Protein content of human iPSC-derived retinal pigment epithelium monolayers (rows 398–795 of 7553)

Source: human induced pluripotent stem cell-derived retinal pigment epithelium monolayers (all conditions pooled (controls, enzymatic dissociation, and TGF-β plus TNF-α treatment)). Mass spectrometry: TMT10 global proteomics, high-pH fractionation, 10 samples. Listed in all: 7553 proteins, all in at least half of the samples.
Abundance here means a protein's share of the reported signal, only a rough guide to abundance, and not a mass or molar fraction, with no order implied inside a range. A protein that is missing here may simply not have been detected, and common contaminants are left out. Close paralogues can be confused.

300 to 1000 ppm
gene	name
ABCA2	ATP-binding cassette sub-family A member 2
ABCC1	Multidrug resistance-associated protein 1
ABCF1	ATP-binding cassette sub-family F member 1
ABI1	Abl interactor 1
ABR	Active breakpoint cluster region-related protein
ACAA2	3-ketoacyl-CoA thiolase, mitochondrial
ACADVL	Very long-chain specific acyl-CoA dehydrogenase, mitochondrial
ADAR	Double-stranded RNA-specific adenosine deaminase
ADD3	Gamma-adducin
AFG3L2	Mitochondrial inner membrane m-AAA protease component AFG3L2
AK3	GTP:AMP phosphotransferase AK3, mitochondrial
AKAP9	A-kinase anchor protein 9
AKR1A1	Aldo-keto reductase family 1 member A1
AKR1B1	Aldo-keto reductase family 1 member B1
AKR7A2	Aflatoxin B1 aldehyde reductase member 2
ALDH2	Aldehyde dehydrogenase, mitochondrial
ALDOC	Fructose-bisphosphate aldolase C
AMPD2	AMP deaminase 2
ANK3	Ankyrin-3
ANKFY1	Rabankyrin-5
ANP32A	Acidic leucine-rich nuclear phosphoprotein 32 family member A
ANXA1	Annexin A1
ANXA4	Annexin A4
AP1G1	AP-1 complex subunit gamma-1
AP3B1	AP-3 complex subunit beta-1
APC	Adenomatous polyposis coli protein
APEX1	DNA repair nuclease/redox regulator APEX1
APMAP	Adipocyte plasma membrane-associated protein
ARF1/ARF3	ADP-ribosylation factor 1
ARHGDIA	Rho GDP-dissociation inhibitor 1
ARPC1A	Actin-related protein 2/3 complex subunit 1A
ARPP19	cAMP-regulated phosphoprotein 19
ARVCF	Splicing regulator ARVCF
ASPH	Aspartyl/asparaginyl beta-hydroxylase
ATIC	Bifunctional purine biosynthesis protein ATIC
ATP2A2	Sarcoplasmic/endoplasmic reticulum calcium ATPase 2
ATP2B4	Plasma membrane calcium-transporting ATPase 4
ATP6V0A1	V-type proton ATPase 116 kDa subunit a 1
ATP6V1B2	V-type proton ATPase subunit B, brain isoform
ATP6V1C1	V-type proton ATPase subunit C 1
ATP8A1	Phospholipid-transporting ATPase IA
BAIAP2	BAR/IMD domain-containing adapter protein 2
BOD1L1	Biorientation of chromosomes in cell division protein 1-like 1
BSG	Basigin
C3	Complement C3
C4B	Complement C4-B
CAD	Multifunctional protein CAD
CAP2	Adenylyl cyclase-associated protein 2
CAPN1	Calpain-1 catalytic subunit
CAPZB	F-actin-capping protein subunit beta
CASK	Peripheral plasma membrane protein CASK
CAST	Calpastatin
CAT	Catalase
CBR1	Carbonyl reductase [NADPH] 1
CBX3	Chromobox protein homolog 3
CBX5	Chromobox protein homolog 5
CCAR1	Cell division cycle and apoptosis regulator protein 1
CCAR2	Cell cycle and apoptosis regulator protein 2
CCDC6	Coiled-coil domain-containing protein 6
CCDC86	Coiled-coil domain-containing protein 86
CDC42BPB	Serine/threonine-protein kinase MRCK beta
CEP170	Centrosomal protein of 170 kDa
CHD4	Chromodomain-helicase-DNA-binding protein 4
CLASP2	CLIP-associating protein 2
CLIC4	Chloride intracellular channel protein 4
CLINT1	Clathrin interactor 1
CNDP2	Cytosolic non-specific dipeptidase
CNN3	Calponin-3
CNP	2',3'-cyclic-nucleotide 3'-phosphodiesterase
COBLL1	Cordon-bleu protein-like 1
COL8A1	Collagen alpha-1(VIII) chain
COLEC12	Collectin-12
COPB1	Coatomer subunit beta
COPG1	Coatomer subunit gamma-1
CORO1C	Coronin-1C
CPNE3	Copine-3
CPT2	Carnitine O-palmitoyltransferase 2, mitochondrial
CRYZ	Quinone oxidoreductase
CS	Citrate synthase, mitochondrial
CSDE1	Cold shock domain-containing protein E1
CSE1L	Exportin-2
CTSA	Lysosomal protective protein
CTSC	Dipeptidyl peptidase 1
CUL4B	Cullin-4B
CXADR	Coxsackievirus and adenovirus receptor
CYB5R2	NADH-cytochrome b5 reductase 2
CYFIP2	Cytoplasmic FMR1-interacting protein 2
DARS1	Aspartate--tRNA ligase, cytoplasmic
DBN1	Drebrin
DCTN1	Dynactin subunit 1
DDX17	Probable ATP-dependent RNA helicase DDX17
DDX3X/DDX3Y	ATP-dependent RNA helicase DDX3X
DDX46	Probable ATP-dependent RNA helicase DDX46
DDX5	Probable ATP-dependent RNA helicase DDX5
DHX15	ATP-dependent RNA helicase DHX15
DIAPH2	Protein diaphanous homolog 2
DKC1	H/ACA ribonucleoprotein complex subunit DKC1
DMXL1	DmX-like protein 1
DNAJC5	DnaJ homolog subfamily C member 5
DNM1L	Dynamin-1-like protein
DNM2	Dynamin-2
DTNA	Dystrobrevin alpha
DYNC1LI1	Cytoplasmic dynein 1 light intermediate chain 1
ECH1	Delta(3,5)-Delta(2,4)-dienoyl-CoA isomerase, mitochondrial
EEF1B2	Elongation factor 1-beta
EFTUD2	116 kDa U5 small nuclear ribonucleoprotein component
EIF2S1	Eukaryotic translation initiation factor 2 subunit 1
EIF2S3/EIF2S3B	Eukaryotic translation initiation factor 2 subunit 3
EIF4G2	Eukaryotic translation initiation factor 4 gamma 2
EIF5A/EIF5AL1	Eukaryotic translation initiation factor 5A-1
ELOB	Elongin-B
EML4	Echinoderm microtubule-associated protein-like 4
ENO2	Gamma-enolase
EPB41L1	Band 4.1-like protein 1
EPB41L2	Band 4.1-like protein 2
EPS15	Epidermal growth factor receptor substrate 15
EPS15L1	Epidermal growth factor receptor substrate 15-like 1
ERC1	ELKS/Rab6-interacting/CAST family member 1
ERLIN2	Erlin-2
ERO1A	ERO1-like protein alpha
ERP29	Endoplasmic reticulum resident protein 29
ERP44	Endoplasmic reticulum resident protein 44
ESD	S-formylglutathione hydrolase
ETFA	Electron transfer flavoprotein subunit alpha, mitochondrial
FAM120A	Constitutive coactivator of PPAR-gamma-like protein 1
FARP1	FERM, ARHGEF and pleckstrin domain-containing protein 1
FARSB	Phenylalanine--tRNA ligase beta subunit
FBLN5	Fibulin-5
FKBP15	FK506-binding protein 15
FOXK1	Forkhead box protein K1
FUBP1	Far upstream element-binding protein 1
GART	Trifunctional purine biosynthetic protein adenosine-3
GBE1	1,4-alpha-glucan-branching enzyme
GBF1	Golgi-specific brefeldin A-resistance guanine nucleotide exchange factor 1
GFAP	Glial fibrillary acidic protein
GFPT1	Glutamine--fructose-6-phosphate aminotransferase [isomerizing] 1
GLG1	Golgi apparatus protein 1
GLO1	Lactoylglutathione lyase
GLOD4	Glyoxalase domain-containing protein 4
GMPS	GMP synthase [glutamine-hydrolyzing]
GNPDA1	Glucosamine-6-phosphate deaminase 1
GORASP2	Golgi reassembly-stacking protein 2
GRHPR	Glyoxylate reductase/hydroxypyruvate reductase
GSR	Glutathione reductase, mitochondrial
GSTM2	Glutathione S-transferase Mu 2
GSTM3	Glutathione S-transferase Mu 3
GSTO1	Glutathione S-transferase omega-1
H1-5	Histone H1.5
H3-3A	Histone H3.3
HADH	Hydroxyacyl-coenzyme A dehydrogenase, mitochondrial
HADHB	Trifunctional enzyme subunit beta, mitochondrial
HARS1	Histidine--tRNA ligase, cytoplasmic
HEXA	Beta-hexosaminidase subunit alpha
HGS	Hepatocyte growth factor-regulated tyrosine kinase substrate
HK1	Hexokinase-1
HMGN3	High mobility group nucleosome-binding domain-containing protein 3
HNRNPA0	Heterogeneous nuclear ribonucleoprotein A0
HNRNPA3	Heterogeneous nuclear ribonucleoprotein A3
HNRNPF	Heterogeneous nuclear ribonucleoprotein F
HNRNPR	Heterogeneous nuclear ribonucleoprotein R
HNRNPUL1	Heterogeneous nuclear ribonucleoprotein U-like protein 1
HP1BP3	Heterochromatin protein 1-binding protein 3
HSD17B2	17-beta-hydroxysteroid dehydrogenase type 2
HSD17B4	Peroxisomal multifunctional enzyme type 2
HSDL2	Hydroxysteroid dehydrogenase-like protein 2
HSPA4L	Heat shock 70 kDa protein 4L
HSPE1	10 kDa heat shock protein, mitochondrial
HSPG2	Basement membrane-specific heparan sulfate proteoglycan core protein
IARS1	Isoleucine--tRNA ligase, cytoplasmic
IARS2	Isoleucine--tRNA ligase, mitochondrial
IGF2BP3	Insulin-like growth factor 2 mRNA-binding protein 3
IGF2R	Cation-independent mannose-6-phosphate receptor
INPPL1	Phosphatidylinositol 3,4,5-trisphosphate 5-phosphatase 2
IPO5	Importin-5
IQGAP2	Ras GTPase-activating-like protein IQGAP2
ITGA6	Integrin alpha-6
ITGB1	Integrin beta-1
ITGB4	Integrin beta-4
ITPR1	Inositol 1,4,5-trisphosphate-gated calcium channel ITPR1
ITPRID2	Protein ITPRID2
ITSN1	Intersectin-1
KARS1	Lysine--tRNA ligase
KIAA1217	Sickle tail protein homolog
KIF1A	Kinesin-like protein KIF1A
KRT19	Keratin, type I cytoskeletal 19
LAMA5	Laminin subunit alpha-5
LARP7	La-related protein 7
LARS1	Leucine--tRNA ligase, cytoplasmic
LGALS1	Galectin-1
LIMCH1	LIM and calponin homology domains-containing protein 1
LIPE	Hormone-sensitive lipase
LONP1	Lon protease homolog, mitochondrial
LRRC47	Leucine-rich repeat-containing protein 47
LSM14A	Protein LSM14 homolog A
MAN2B1	Lysosomal alpha-mannosidase
MANF	Mesencephalic astrocyte-derived neurotrophic factor
MAP1S	Microtubule-associated protein 1S
MAT2A	S-adenosylmethionine synthase isoform type-2
MPDZ	Multiple PDZ domain protein
MPP2	MAGUK p55 subfamily member 2
MTDH	Protein LYRIC
MVP	Major vault protein
MYEF2	Myelin expression factor 2
MYH14	Myosin-14
MYH3	Myosin-3
MYL12A/MYL12B	Myosin regulatory light chain 12A
MYO18A	Unconventional myosin-XVIIIa
MYO6	Unconventional myosin-VI
NAA15	N-alpha-acetyltransferase 15, NatA auxiliary subunit
NACA	Nascent polypeptide-associated complex subunit alpha, muscle-specific form
NAP1L4	Nucleosome assembly protein 1-like 4
NCKAP1	Nck-associated protein 1
NCOR2	Nuclear receptor corepressor 2
NES	Nestin
NME1	Nucleoside diphosphate kinase A
NNT	NAD(P) transhydrogenase, mitochondrial
NOLC1	Nucleolar and coiled-body phosphoprotein 1
NOMO2/NOMO3	BOS complex subunit NOMO2
NONO	Non-POU domain-containing octamer-binding protein
NOP56	Nucleolar protein 56
NOP58	Nucleolar protein 58
NPLOC4	Nuclear protein localization protein 4 homolog
NSF	Vesicle-fusing ATPase
NT5DC1	5'-nucleotidase domain-containing protein 1
NUP214	Nuclear pore complex protein Nup214
NUP93	Nuclear pore complex protein Nup93
OGDH	2-oxoglutarate dehydrogenase complex component E1
OLA1	Obg-like ATPase 1
OPA1	Dynamin-like GTPase OPA1, mitochondrial
OPTN	Optineurin
OXCT1	Succinyl-CoA:3-ketoacid coenzyme A transferase 1, mitochondrial
PABPC1/PABPC3	Polyadenylate-binding protein 1
PAFAH1B1	Platelet-activating factor acetylhydrolase IB subunit beta
PAICS	Bifunctional phosphoribosylaminoimidazole carboxylase/phosphoribosylaminoimidazole succinocarboxamide synthetase
PAK2	Serine/threonine-protein kinase PAK 2
PALM2AKAP2	PALM2-AKAP2 fusion protein
PBDC1	Protein PBDC1
PBXIP1	Pre-B-cell leukemia transcription factor-interacting protein 1
PCM1	Pericentriolar material 1 protein
PCNP	PEST proteolytic signal-containing nuclear protein
PDIA6	Protein disulfide-isomerase A6
PDLIM5	PDZ and LIM domain protein 5
PEA15	Astrocytic phosphoprotein PEA-15
PFDN5	Prefoldin subunit 5
PFKL	ATP-dependent 6-phosphofructokinase, liver type
PGM5	Phosphoglucomutase-like protein 5
PGRMC1	Membrane-associated progesterone receptor component 1
PHB1	Prohibitin 1
PHB2	Prohibitin-2
PI4KA	Phosphatidylinositol 4-kinase alpha
PIR	Pirin
PLIN3	Perilipin-3
PLOD1	Procollagen-lysine,2-oxoglutarate 5-dioxygenase 1
PLXNB2	Plexin-B2
PPFIBP2	Liprin-beta-2
PPIG	Peptidyl-prolyl cis-trans isomerase G
PPL	Periplakin
PRCP	Lysosomal Pro-X carboxypeptidase
PRDX3	Thioredoxin-dependent peroxide reductase, mitochondrial
PRDX4	Peroxiredoxin-4
PREP	Prolyl endopeptidase
PRKAR1A	cAMP-dependent protein kinase type I-alpha regulatory subunit
PRKAR2A	cAMP-dependent protein kinase type II-alpha regulatory subunit
PRP4K	Serine/threonine-protein kinase PRP4 homolog
PRPH	Peripherin
PRXL2A	Peroxiredoxin-like 2A
PSMA1	Proteasome subunit alpha type-1
PSMA4	Proteasome subunit alpha type-4
PSMA6	Proteasome subunit alpha type-6
PSMC1	26S proteasome regulatory subunit 4
PSMC2	26S proteasome regulatory subunit 7
PSMC3	26S proteasome regulatory subunit 6A
PSMC4	26S proteasome regulatory subunit 6B
PSMC5	26S proteasome regulatory subunit 8
PSMC6	26S proteasome regulatory subunit 10B
PSMD13	26S proteasome non-ATPase regulatory subunit 13
PSMD3	26S proteasome non-ATPase regulatory subunit 3
PSME1	Proteasome activator complex subunit 1
PTGES3	Prostaglandin E synthase 3
PTK2B	Protein-tyrosine kinase 2-beta
PTMA	Prothymosin alpha
PTPN11	Tyrosine-protein phosphatase non-receptor type 11
PTPN13	Tyrosine-protein phosphatase non-receptor type 13
PUF60	Poly(U)-binding-splicing factor PUF60
PURA	Transcriptional activator protein Pur-alpha
QARS1	Glutamine--tRNA ligase
RAB11FIP1	Rab11 family-interacting protein 1
RAB7A	Ras-related protein Rab-7a
RABGAP1	Rab GTPase-activating protein 1
RACK1	Small ribosomal subunit protein RACK1
RAN	GTP-binding nuclear protein Ran
RANBP1	Ran-specific GTPase-activating protein
RANBP3	Ran-binding protein 3
RBM10	RNA-binding protein 10
RBM14	RNA-binding protein 14
RBM25	RNA-binding protein 25
RBM39	RNA-binding protein 39
RBMX	RNA-binding motif protein, X chromosome
RDX	Radixin
REEP5	Receptor expression-enhancing protein 5
RHOA	Transforming protein RhoA
RO60	RNA-binding protein RO60
RPA1	Replication protein A 70 kDa DNA-binding subunit
RPL13	Large ribosomal subunit protein eL13
RPL5	Large ribosomal subunit protein uL18
RPL6	Large ribosomal subunit protein eL6
RPLP0/RPLP0P6	Large ribosomal subunit protein uL10
RPN2	Dolichyl-diphosphooligosaccharide--protein glycosyltransferase subunit 2
RPS11	Small ribosomal subunit protein uS17
RPS3	Small ribosomal subunit protein uS3
RPS4X	Small ribosomal subunit protein eS4, X isoform
RPS9	Small ribosomal subunit protein uS4
RPSA	Small ribosomal subunit protein uS2
RRAGC	Ras-related GTP-binding protein C
RSF1	Remodeling and spacing factor 1
RUFY1	RUN and FYVE domain-containing protein 1
RUVBL1	RuvB-like 1
SAE1	SUMO-activating enzyme subunit 1
SAFB	Scaffold attachment factor B1
SART3	Spliceosome associated factor 3, U4/U6 recycling protein
SCP2	Sterol carrier protein 2
SCRN1	Secernin-1
SDHA	Succinate dehydrogenase [ubiquinone] flavoprotein subunit, mitochondrial
SEC16A	Protein transport protein Sec16A
SEC24C	Protein transport protein Sec24C
SELENBP1	Methanethiol oxidase
SEPTIN2	Septin-2
SEPTIN9	Septin-9
SERBP1	SERPINE1 mRNA-binding protein 1
SF1	Splicing factor 1
SF3B3	Splicing factor 3B subunit 3
SH3BGRL	Adapter SH3BGRL
SHMT2	Serine hydroxymethyltransferase, mitochondrial
SKIC2	Superkiller complex protein 2
SKP1	S-phase kinase-associated protein 1
SLC16A3	Monocarboxylate transporter 4
SLC25A3	Solute carrier family 25 member 3
SLC25A6	ADP/ATP translocase 3
SLTM	SAFB-like transcription modulator
SMARCA5	SWI/SNF-related matrix-associated actin-dependent regulator of chromatin subfamily A member 5
SMARCC1	SWI/SNF complex subunit SMARCC1
SNTB2	Beta-2-syntrophin
SNX5	Sorting nexin-5
SOD2	Superoxide dismutase [Mn], mitochondrial
SON	Protein SON
SQSTM1	Sequestosome-1
SRP68	Signal recognition particle subunit SRP68
SRP72	Signal recognition particle subunit SRP72
SRSF1	Serine/arginine-rich splicing factor 1
STIM1	Stromal interaction molecule 1
STK24	Serine/threonine-protein kinase 24
STRAP	Serine-threonine kinase receptor-associated protein
SUCLA2	Succinate--CoA ligase [ADP-forming] subunit beta, mitochondrial
SUGT1	Protein SGT1 homolog
SWAP70	Switch-associated protein 70
SYAP1	Synapse-associated protein 1
TACC1	Transforming acidic coiled-coil-containing protein 1
TAGLN2	Transgelin-2
TARS1	Threonine--tRNA ligase 1, cytoplasmic
TAX1BP1	Tax1-binding protein 1
TBCA	Tubulin-specific chaperone A
TCEA1	Transcription elongation factor A protein 1
TES	Testin
TEX2	Testis-expressed protein 2
TFPI2	Tissue factor pathway inhibitor 2
THOP1	Thimet oligopeptidase
TJP2	Tight junction protein 2
TMOD3	Tropomodulin-3
TMPO	Lamina-associated polypeptide 2, isoform alpha
TNS3	Tensin-3
TOMM70	Mitochondrial import receptor subunit TOM70
TPD52	Tumor protein D52
TPD52L2	Tumor protein D54
TPM3	Tropomyosin alpha-3 chain
TPM4	Tropomyosin alpha-4 chain
TPP2	Tripeptidyl-peptidase 2
TPT1	Translationally-controlled tumor protein
TUBB4A	Tubulin beta-4A chain
TXN	Thioredoxin
UBA2	SUMO-activating enzyme subunit 2
UGGT1	UDP-glucose:glycoprotein glucosyltransferase 1
UPF1	Regulator of nonsense transcripts 1
UQCRC1	Cytochrome b-c1 complex subunit 1, mitochondrial
USP14	Ubiquitin carboxyl-terminal hydrolase 14
USP47	Ubiquitin carboxyl-terminal hydrolase 47
USP7	Ubiquitin carboxyl-terminal hydrolase 7
VAC14	Protein VAC14 homolog
VAPB	Vesicle-associated membrane protein-associated protein B/C
VARS1	Valine--tRNA ligase
WDR44	WD repeat-containing protein 44
WNK1	Serine/threonine-protein kinase WNK1
XPNPEP1	Xaa-Pro aminopeptidase 1
YARS1	Tyrosine--tRNA ligase, cytoplasmic
YWHAG	14-3-3 protein gamma
ZC3H18	Zinc finger CCCH domain-containing protein 18
ZFR	Zinc finger RNA-binding protein
ZMYND8	MYND-type zinc finger-containing chromatin reader ZMYND8
ZNF185	Zinc finger protein 185